## HSP90AB1, Heat shock protein 90 alpha family class B member 1 in Canis lupus

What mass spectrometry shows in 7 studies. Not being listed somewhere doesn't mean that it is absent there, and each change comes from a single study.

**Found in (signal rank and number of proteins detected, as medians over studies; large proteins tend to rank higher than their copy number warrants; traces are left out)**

* SI-6 cells (Canis lupus familiaris with Influenza A virus) — rank 10 of 1300 (1 study)
* MDCK cells (Canis lupus familiaris with Influenza A virus) — rank 17 of 1300 (1 study)
* endothelial colony-forming cells — rank 47 of 7200 (1 study)
* mammary tumor — rank 94 of 2000 (1 study)
* cerebrospinal fluid — rank 210 of 1000 (1 study)
* mammary gland stroma — rank 110 of 160 (1 study)

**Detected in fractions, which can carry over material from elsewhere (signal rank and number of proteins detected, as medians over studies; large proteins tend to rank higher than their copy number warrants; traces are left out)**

* jejunum, mucus — rank 42 of 3500 (1 study)
* ileum, mucus — rank 49 of 3100 (1 study)
* duodenum, mucus — rank 60 of 3300 (1 study)
* proximal colon, mucus — rank 70 of 3200 (1 study)
* distal colon, mucus — rank 89 of 3600 (1 study)
* cecum, mucus — rank 99 of 2700 (1 study)
* dog uterine stromal cells, extracellular vesicles — rank 110 of 2200 (1 study)
* cerebrospinal fluid, extracellular vesicles — rank 350 of 1300 (1 study)

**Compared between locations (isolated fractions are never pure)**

* SEC fraction 3 vs SEC fraction 5 — pooled cerebrospinal fluid from dogs — 38-fold higher (n=3)